**St6galnac4 (Alpha-N-acetyl-neuraminyl-2,3-beta-galactosyl-1,3-N-acetyl-galactosaminide alpha-2,6-sialyltransferase), Mus musculus**

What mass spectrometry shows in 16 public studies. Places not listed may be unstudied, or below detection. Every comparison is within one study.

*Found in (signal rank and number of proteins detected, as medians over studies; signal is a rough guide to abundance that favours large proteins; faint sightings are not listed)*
- activated CD4+ T cells | no. 2700 of 4400 (1 study)
- microglia | no. 4100 of 7200 (4 studies, 2600 to 4800)
- C2C12 cells | no. 4400 of 7200 (1 study)
- BV-2 cells | no. 5000 of 8100 (1 study)
- pancreas | no. 4900 of 7400 (2 studies, 4500 to 5300)
- IMG microglial cells | no. 5200 of 8100 (1 study)

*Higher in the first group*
- LPS and IL-4 (24 h) vs naive [CD19+ B cells sorted from lymph nodes of adult C57BL/6 mice]: 8.1× (n=3)
- anti-CD40 + IL-4 (40 h) vs naive [B cells purified from lymph nodes of adult C57BL/6 mice]: 4.7× (n=3)
- anti-IgM (40 h) vs naive [B cells purified from lymph nodes of adult C57BL/6 mice]: 5.5× (n=3)
- anti-IgM + anti-CD40 (40 h) vs naive [B cells purified from lymph nodes of adult C57BL/6 mice]: 8.2× (n=3)
- anti-IgM + anti-CD40 + IL-4 (40 h) vs naive [B cells purified from lymph nodes of adult C57BL/6 mice]: 4.6× (n=3)
- anti-IgM + IL-4 (40 h) vs naive [B cells purified from lymph nodes of adult C57BL/6 mice]: 5.1× (n=3)
- Compound 27 Elovl1 inhibitor (7 days) vs vehicle [membrane fraction of bone marrow cells from INR leukemic mice co-cultured with bone marrow endothelial cells]: 2× (n=3)
- CD3/CD28 activation for 24 h vs non-stimulated, empty vector [primary CD4+ T cells from mice transduced with an empty vector]: 3.8× (n=4)
- CD3/CD28 activation for 48 h vs non-stimulated, empty vector [primary CD4+ T cells from mice transduced with an empty vector]: 3.8× (n=4)
- CD3/CD28 stimulation for 48 h vs not stimulated, Foxk1 knockout [CD8+ T cells from wild-type mice]: 3.5× (n=4)
- spared nerve injury vs sham, 10 days after surgery [L3-5 dorsal root ganglia of 12-week-old female mice]: 1.7× (n=6)
- CYLD-deficient vs wild-type, day 4 of reprogramming [mouse embryonic fibroblasts and early iPSC colonies during reprogramming with Yamanaka factors]: 1.7× (n=3)

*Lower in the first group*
- Myc knockout vs control [splenic follicular B cells from mice, sorted and activated in culture with anti-IgM and IL-4 for 24 h]: 1.8× (n=3)

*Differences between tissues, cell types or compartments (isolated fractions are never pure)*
- MoVes vs small EVs [extracellular vesicles from mouse 4T1 breast cancer cells]: 5.6× higher (n=3)
- MoVes vs large EVs [extracellular vesicles from mouse 4T1 breast cancer cells]: 5.2× higher (n=3)